E3 ubiquitin-protein ligase MARCHF11 (MARCHF11), Homo sapiens [A6NNE9]

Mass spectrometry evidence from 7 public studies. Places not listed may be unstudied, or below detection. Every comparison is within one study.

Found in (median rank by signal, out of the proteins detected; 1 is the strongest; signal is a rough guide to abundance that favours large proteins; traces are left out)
- sperm: rank 2300 of 3800 (4 studies, 1400 to 4800)
- NB1 cells: rank 3600 of 6700 (1 study)
- NCI-H660 cells: rank 5200 of 9500 (1 study)
- MAST109 cells: rank 5800 of 8700 (1 study)
- Mast97 cells: rank 6000 of 8700 (1 study)